## THO complex 6 (THOC6) in Chlorocebus sabaeus [A0A0D9RCY9]

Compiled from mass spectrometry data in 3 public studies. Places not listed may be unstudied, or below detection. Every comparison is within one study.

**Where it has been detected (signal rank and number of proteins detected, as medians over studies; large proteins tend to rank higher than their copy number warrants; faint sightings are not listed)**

COS-7 cells — no. 1900 of 7900 (1 study)
Vero E6 cells — no. 2400 of 6100 (1 study)
Vero E6 cells (Chlorocebus sabaeus with Severe acute respiratory syndrome coronavirus 2) — no. 2600 of 5300 (2 studies, 2300 to 2900)